# HUWE1 interaction partners immunoprecipitated from parental human HCT116 colon cancer cells

HUWE1 is a large HECT-domain E3 ubiquitin ligase that acts on many substrates, including proteins involved in DNA replication and the DNA damage response. Endogenous HUWE1 was immunoprecipitated from unmodified HCT116 colorectal carcinoma cells and compared with a matched non-specific IgG pull-down, so proteins enriched in the HUWE1 sample are candidate binding partners. The work focused on how HUWE1 controls the association of the fork-protecting ATPase WRNIP1 with RNA polymerase II during transcription–replication conflicts.

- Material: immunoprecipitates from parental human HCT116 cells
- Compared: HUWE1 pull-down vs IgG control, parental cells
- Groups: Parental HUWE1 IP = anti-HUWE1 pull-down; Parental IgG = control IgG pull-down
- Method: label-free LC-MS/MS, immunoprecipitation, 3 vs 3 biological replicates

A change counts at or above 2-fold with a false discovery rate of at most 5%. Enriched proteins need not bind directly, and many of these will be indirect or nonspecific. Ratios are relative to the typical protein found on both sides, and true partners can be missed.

Of 365 proteins tested, 139 were enriched.

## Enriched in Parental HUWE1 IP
{"Gene": "RPS27A/UBC", "Description": "Ubiquitin-ribosomal protein eS31 fusion protein", "Fold change": "16×", "Replicates agreeing": "3/3"}
{"Gene": "LRPPRC", "Description": "Leucine-rich PPR motif-containing protein, mitochondrial", "Fold change": "7×", "Replicates agreeing": "3/3"}
{"Gene": "EZR", "Description": "Ezrin", "Fold change": "5.8×", "Replicates agreeing": "3/3"}
{"Gene": "G3BP1", "Description": "Ras GTPase-activating protein-binding protein 1", "Fold change": "5×", "Replicates agreeing": "3/3"}
{"Gene": "GANAB", "Description": "Neutral alpha-glucosidase AB", "Fold change": "4.9×", "Replicates agreeing": "3/3"}
{"Gene": "ANXA1", "Description": "Annexin A1", "Fold change": "4.8×", "Replicates agreeing": "3/3"}
{"Gene": "ANXA3", "Description": "Annexin A3", "Fold change": "4.5×", "Replicates agreeing": "3/3"}
{"Gene": "HSP90AA1", "Description": "Heat shock protein HSP 90-alpha", "Fold change": "4.5×", "Replicates agreeing": "3/3"}
{"Gene": "SHMT2", "Description": "Serine hydroxymethyltransferase, mitochondrial", "Fold change": "4.3×", "Replicates agreeing": "3/3"}
{"Gene": "KPNB1", "Description": "Importin subunit beta-1", "Fold change": "3.7×", "Replicates agreeing": "3/3"}
{"Gene": "PCNA", "Description": "Proliferating cell nuclear antigen", "Fold change": "3.6×", "Replicates agreeing": "3/3"}
{"Gene": "PABPC1/PABPC3", "Description": "Polyadenylate-binding protein 1", "Fold change": "3.5×", "Replicates agreeing": "3/3"}
{"Gene": "CPOX", "Description": "Oxygen-dependent coproporphyrinogen-III oxidase, mitochondrial", "Fold change": "3.4×", "Replicates agreeing": "3/3"}
{"Gene": "EEF2", "Description": "Elongation factor 2", "Fold change": "2.8×", "Replicates agreeing": "3/3"}
{"Gene": "HSP90B1", "Description": "Endoplasmin", "Fold change": "2.8×", "Replicates agreeing": "3/3"}
{"Gene": "PSMC2", "Description": "26S proteasome regulatory subunit 7", "Fold change": "2.7×", "Replicates agreeing": "3/3"}
{"Gene": "NUDC", "Description": "Nuclear migration protein nudC", "Fold change": "2.7×", "Replicates agreeing": "3/3"}
{"Gene": "HSP90AB1", "Description": "Heat shock protein HSP 90-beta", "Fold change": "2.6×", "Replicates agreeing": "3/3"}
{"Gene": "LMNA", "Description": "Prelamin-A/C", "Fold change": "2.6×", "Replicates agreeing": "3/3"}
{"Gene": "NCL", "Description": "Nucleolin", "Fold change": "2.5×", "Replicates agreeing": "3/3"}
{"Gene": "PA2G4", "Description": "Proliferation-associated protein 2G4", "Fold change": "2.5×", "Replicates agreeing": "3/3"}
{"Gene": "XRCC6", "Description": "X-ray repair cross-complementing protein 6", "Fold change": "2.4×", "Replicates agreeing": "3/3"}
{"Gene": "CAP1", "Description": "Adenylyl cyclase-associated protein 1", "Fold change": "2.2×", "Replicates agreeing": "3/3"}
{"Gene": "EEF1A2", "Description": "Elongation factor 1-alpha 2", "Fold change": "2.2×", "Replicates agreeing": "3/3"}
{"Gene": "RUVBL2", "Description": "RuvB-like 2", "Fold change": "2.1×", "Replicates agreeing": "3/3"}
{"Gene": "MAT2A", "Description": "S-adenosylmethionine synthase isoform type-2", "Fold change": "2.1×", "Replicates agreeing": "3/3"}

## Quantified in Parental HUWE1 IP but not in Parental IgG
{"Gene": "HUWE1", "Protein name": "E3 ubiquitin-protein ligase HUWE1", "Replicates detected": "3/3"}
{"Gene": "DLST", "Protein name": "Dihydrolipoyllysine-residue succinyltransferase component of 2-oxoglutarate dehydrogenase complex, mitochondrial", "Replicates detected": "3/3"}
{"Gene": "OGDH", "Protein name": "2-oxoglutarate dehydrogenase complex component E1", "Replicates detected": "3/3"}
{"Gene": "DLD", "Protein name": "Dihydrolipoyl dehydrogenase, mitochondrial", "Replicates detected": "3/3"}
{"Gene": "TUBG1/TUBG2", "Protein name": "Tubulin gamma-1 chain", "Replicates detected": "3/3"}
{"Gene": "DLAT", "Protein name": "Dihydrolipoyllysine-residue acetyltransferase component of pyruvate dehydrogenase complex, mitochondrial", "Replicates detected": "3/3"}
{"Gene": "TUBGCP2", "Protein name": "Gamma-tubulin complex component 2", "Replicates detected": "3/3"}
{"Gene": "DBT", "Protein name": "Lipoamide acyltransferase component of branched-chain alpha-keto acid dehydrogenase complex, mitochondrial", "Replicates detected": "3/3"}
{"Gene": "RNF213", "Protein name": "E3 ubiquitin-protein ligase RNF213", "Replicates detected": "3/3"}
{"Gene": "TUBGCP3", "Protein name": "Gamma-tubulin complex component 3", "Replicates detected": "3/3"}
{"Gene": "WRNIP1", "Protein name": "ATPase WRNIP1", "Replicates detected": "3/3"}
{"Gene": "PCYT2", "Protein name": "Ethanolamine-phosphate cytidylyltransferase", "Replicates detected": "3/3"}
{"Gene": "PDHA1", "Protein name": "Pyruvate dehydrogenase E1 component subunit alpha, somatic form, mitochondrial", "Replicates detected": "3/3"}
{"Gene": "ACTN4", "Protein name": "Alpha-actinin-4", "Replicates detected": "3/3"}
{"Gene": "PDHB", "Protein name": "Pyruvate dehydrogenase E1 component subunit beta, mitochondrial", "Replicates detected": "3/3"}
{"Gene": "WDR37", "Protein name": "WD repeat-containing protein 37", "Replicates detected": "3/3"}
{"Gene": "SPAG9", "Protein name": "C-Jun-amino-terminal kinase-interacting protein 4", "Replicates detected": "3/3"}
{"Gene": "TUBGCP4", "Protein name": "Gamma-tubulin complex component 4", "Replicates detected": "3/3"}
{"Gene": "FKBP4", "Protein name": "Peptidyl-prolyl cis-trans isomerase FKBP4", "Replicates detected": "3/3"}
{"Gene": "VCP", "Protein name": "Transitional endoplasmic reticulum ATPase", "Replicates detected": "3/3"}
{"Gene": "HNRNPA1/HNRNPA1L2/HNRNPA1L3", "Protein name": "Heterogeneous nuclear ribonucleoprotein A1", "Replicates detected": "3/3"}
{"Gene": "KGD4", "Protein name": "Alpha-ketoglutarate dehydrogenase component 4", "Replicates detected": "3/3"}
{"Gene": "TLE1/TLE4", "Protein name": "Transducin-like enhancer protein 1", "Replicates detected": "3/3"}
{"Gene": "XRCC5", "Protein name": "X-ray repair cross-complementing protein 5", "Replicates detected": "3/3"}
{"Gene": "FLNA", "Protein name": "Filamin-A", "Replicates detected": "3/3"}
{"Gene": "RPN1", "Protein name": "Dolichyl-diphosphooligosaccharide--protein glycosyltransferase subunit 1", "Replicates detected": "3/3"}
{"Gene": "SERBP1", "Protein name": "SERPINE1 mRNA-binding protein 1", "Replicates detected": "3/3"}
{"Gene": "TFRC", "Protein name": "Transferrin receptor protein 1", "Replicates detected": "3/3"}
{"Gene": "PFKP", "Protein name": "ATP-dependent 6-phosphofructokinase, platelet type", "Replicates detected": "3/3"}
{"Gene": "PDHX", "Protein name": "Pyruvate dehydrogenase protein X component, mitochondrial", "Replicates detected": "3/3"}
{"Gene": "CNN2", "Protein name": "Calponin-2", "Replicates detected": "3/3"}
{"Gene": "RPL21", "Protein name": "Large ribosomal subunit protein eL21", "Replicates detected": "3/3"}
{"Gene": "PSMD2", "Protein name": "26S proteasome non-ATPase regulatory subunit 2", "Replicates detected": "3/3"}
{"Gene": "CANX", "Protein name": "Calnexin", "Replicates detected": "3/3"}
{"Gene": "GDI2", "Protein name": "Rab GDP dissociation inhibitor beta", "Replicates detected": "3/3"}
{"Gene": "PPP2R1A", "Protein name": "Serine/threonine-protein phosphatase 2A 65 kDa regulatory subunit A alpha isoform", "Replicates detected": "3/3"}
{"Gene": "CSE1L", "Protein name": "Exportin-2", "Replicates detected": "3/3"}
{"Gene": "RPS7", "Protein name": "Small ribosomal subunit protein eS7", "Replicates detected": "3/3"}
{"Gene": "PGAM1", "Protein name": "Phosphoglycerate mutase 1", "Replicates detected": "3/3"}
{"Gene": "TUBGCP6", "Protein name": "Gamma-tubulin complex component 6", "Replicates detected": "3/3"}
{"Gene": "RPS26/RPS26P11", "Protein name": "Small ribosomal subunit protein eS26", "Replicates detected": "3/3"}
{"Gene": "POLDIP2", "Protein name": "Polymerase delta-interacting protein 2", "Replicates detected": "3/3"}
{"Gene": "TUBB8", "Protein name": "Tubulin beta-8 chain", "Replicates detected": "3/3"}
{"Gene": "EIF5A/EIF5A2/EIF5AL1", "Protein name": "Eukaryotic translation initiation factor 5A-1", "Replicates detected": "3/3"}
{"Gene": "ARHGDIA", "Protein name": "Rho GDP-dissociation inhibitor 1", "Replicates detected": "3/3"}
{"Gene": "UBA1", "Protein name": "Ubiquitin-like modifier-activating enzyme 1", "Replicates detected": "3/3"}
{"Gene": "G6PD", "Protein name": "Glucose-6-phosphate 1-dehydrogenase", "Replicates detected": "3/3"}
{"Gene": "DDX21", "Protein name": "Nucleolar RNA helicase 2", "Replicates detected": "3/3"}
{"Gene": "RARS1", "Protein name": "Arginine--tRNA ligase, cytoplasmic", "Replicates detected": "3/3"}
{"Gene": "KHSRP", "Protein name": "Far upstream element-binding protein 2", "Replicates detected": "3/3"}
{"Gene": "PGD", "Protein name": "6-phosphogluconate dehydrogenase, decarboxylating", "Replicates detected": "3/3"}
{"Gene": "BUB3", "Protein name": "Mitotic checkpoint protein BUB3", "Replicates detected": "3/3"}
{"Gene": "SFPQ", "Protein name": "Splicing factor, proline- and glutamine-rich", "Replicates detected": "3/3"}
{"Gene": "RPL31", "Protein name": "Large ribosomal subunit protein eL31", "Replicates detected": "3/3"}
{"Gene": "ATIC", "Protein name": "Bifunctional purine biosynthesis protein ATIC", "Replicates detected": "3/3"}
{"Gene": "HSPA4", "Protein name": "Heat shock 70 kDa protein 4", "Replicates detected": "3/3"}
{"Gene": "PDIA4", "Protein name": "Protein disulfide-isomerase A4", "Replicates detected": "3/3"}
{"Gene": "MDH1", "Protein name": "Malate dehydrogenase, cytoplasmic", "Replicates detected": "3/3"}
{"Gene": "S100A6", "Protein name": "Protein S100-A6", "Replicates detected": "3/3"}
{"Gene": "CS", "Protein name": "Citrate synthase, mitochondrial", "Replicates detected": "3/3"}
{"Gene": "ASMTL", "Protein name": "Probable bifunctional dTTP/UTP pyrophosphatase/methyltransferase protein", "Replicates detected": "3/3"}
{"Gene": "DNAJA1", "Protein name": "DnaJ homolog subfamily A member 1", "Replicates detected": "3/3"}
{"Gene": "TRAP1", "Protein name": "Heat shock protein 75 kDa, mitochondrial", "Replicates detected": "3/3"}
{"Gene": "TRIM28", "Protein name": "Transcription intermediary factor 1-beta", "Replicates detected": "3/3"}
{"Gene": "YWHAB", "Protein name": "14-3-3 protein beta/alpha", "Replicates detected": "3/3"}
{"Gene": "TUBGCP5", "Protein name": "Gamma-tubulin complex component 5", "Replicates detected": "3/3"}
{"Gene": "EIF3C/EIF3CL", "Protein name": "Eukaryotic translation initiation factor 3 subunit C", "Replicates detected": "3/3"}
{"Gene": "ATP1A1/ATP1A3", "Protein name": "Sodium/potassium-transporting ATPase subunit alpha-1", "Replicates detected": "3/3"}
{"Gene": "EIF3A", "Protein name": "Eukaryotic translation initiation factor 3 subunit A", "Replicates detected": "3/3"}
{"Gene": "JUP", "Protein name": "Junction plakoglobin", "Replicates detected": "3/3"}
{"Gene": "RPL36", "Protein name": "Large ribosomal subunit protein eL36", "Replicates detected": "3/3"}
{"Gene": "SRSF1", "Protein name": "Serine/arginine-rich splicing factor 1", "Replicates detected": "3/3"}
{"Gene": "TXN", "Protein name": "Thioredoxin", "Replicates detected": "3/3"}
{"Gene": "WDR82", "Protein name": "WD repeat-containing protein 82", "Replicates detected": "3/3"}
{"Gene": "ACLY", "Protein name": "ATP-citrate synthase", "Replicates detected": "3/3"}
{"Gene": "MZT2B", "Protein name": "Mitotic-spindle organizing protein 2B", "Replicates detected": "3/3"}
{"Gene": "PSMD12", "Protein name": "26S proteasome non-ATPase regulatory subunit 12", "Replicates detected": "3/3"}
{"Gene": "IPO5", "Protein name": "Importin-5", "Replicates detected": "3/3"}
{"Gene": "C1QBP", "Protein name": "Complement component 1 Q subcomponent-binding protein, mitochondrial", "Replicates detected": "3/3"}
{"Gene": "HNRNPD", "Protein name": "Heterogeneous nuclear ribonucleoprotein D0", "Replicates detected": "3/3"}
{"Gene": "RAB7A", "Protein name": "Ras-related protein Rab-7a", "Replicates detected": "3/3"}
{"Gene": "ALDH1A3", "Protein name": "Retinaldehyde dehydrogenase 3", "Replicates detected": "3/3"}
{"Gene": "NAP1L1", "Protein name": "Nucleosome assembly protein 1-like 1", "Replicates detected": "3/3"}
{"Gene": "DDX3X", "Protein name": "ATP-dependent RNA helicase DDX3X", "Replicates detected": "3/3"}
{"Gene": "RBBP4", "Protein name": "Histone-binding protein RBBP4", "Replicates detected": "3/3"}
{"Gene": "LRRC59", "Protein name": "Leucine-rich repeat-containing protein 59", "Replicates detected": "3/3"}
{"Gene": "EIF3B", "Protein name": "Eukaryotic translation initiation factor 3 subunit B", "Replicates detected": "3/3"}
{"Gene": "QARS1", "Protein name": "Glutamine--tRNA ligase", "Replicates detected": "3/3"}
{"Gene": "YWHAQ", "Protein name": "14-3-3 protein theta", "Replicates detected": "3/3"}
{"Gene": "G3BP2", "Protein name": "Ras GTPase-activating protein-binding protein 2", "Replicates detected": "3/3"}
{"Gene": "RAD23B", "Protein name": "UV excision repair protein RAD23 homolog B", "Replicates detected": "3/3"}
{"Gene": "YARS1", "Protein name": "Tyrosine--tRNA ligase, cytoplasmic", "Replicates detected": "3/3"}
{"Gene": "TLE3", "Protein name": "Transducin-like enhancer protein 3", "Replicates detected": "3/3"}
{"Gene": "EEF1B2", "Protein name": "Elongation factor 1-beta", "Replicates detected": "3/3"}
{"Gene": "PSMA7/PSMA8", "Protein name": "Proteasome subunit alpha type-7", "Replicates detected": "3/3"}
{"Gene": "BSG", "Protein name": "Basigin", "Replicates detected": "3/3"}
{"Gene": "OGFR", "Protein name": "Opioid growth factor receptor", "Replicates detected": "3/3"}
{"Gene": "CSNK2A1/CSNK2A3", "Protein name": "Casein kinase II subunit alpha", "Replicates detected": "3/3"}
{"Gene": "PSMD7", "Protein name": "26S proteasome non-ATPase regulatory subunit 7", "Replicates detected": "3/3"}
{"Gene": "KARS1", "Protein name": "Lysine--tRNA ligase", "Replicates detected": "3/3"}
{"Gene": "VARS1", "Protein name": "Valine--tRNA ligase", "Replicates detected": "3/3"}
{"Gene": "OAT", "Protein name": "Ornithine aminotransferase, mitochondrial", "Replicates detected": "3/3"}
{"Gene": "PUF60", "Protein name": "Poly(U)-binding-splicing factor PUF60", "Replicates detected": "3/3"}
{"Gene": "SORD", "Protein name": "Sorbitol dehydrogenase", "Replicates detected": "3/3"}
{"Gene": "SERPINH1", "Protein name": "Serpin H1", "Replicates detected": "3/3"}
{"Gene": "MYH9", "Protein name": "Myosin-9", "Replicates detected": "3/3"}
{"Gene": "CYB5B", "Protein name": "Cytochrome b5 type B", "Replicates detected": "3/3"}
{"Gene": "BZW1", "Protein name": "eIF5-mimic protein 2", "Replicates detected": "3/3"}
{"Gene": "UQCRC1", "Protein name": "Cytochrome b-c1 complex subunit 1, mitochondrial", "Replicates detected": "3/3"}
{"Gene": "GLUD1/GLUD2", "Protein name": "Glutamate dehydrogenase 1, mitochondrial", "Replicates detected": "3/3"}
{"Gene": "PSMD1", "Protein name": "26S proteasome non-ATPase regulatory subunit 1", "Replicates detected": "3/3"}
{"Gene": "MTAP", "Protein name": "S-methyl-5'-thioadenosine phosphorylase", "Replicates detected": "3/3"}
{"Gene": "PRKCSH", "Protein name": "Glucosidase 2 subunit beta", "Replicates detected": "3/3"}

Several subunits of mitochondrial 2-oxoacid dehydrogenase complexes (OGDH, DLST, DLD, DLAT, PDHA1, DBT) were detected only with HUWE1, as were the gamma-tubulin ring components TUBG1, TUBGCP2 and TUBGCP3 and the ATPase WRNIP1. Ubiquitin is the most strongly enriched protein, which fits pull-down of an active E3 ligase and its substrates. Abundant chaperones, translation factors and annexins with modest enrichment may partly reflect nonspecific binding to beads or antibody.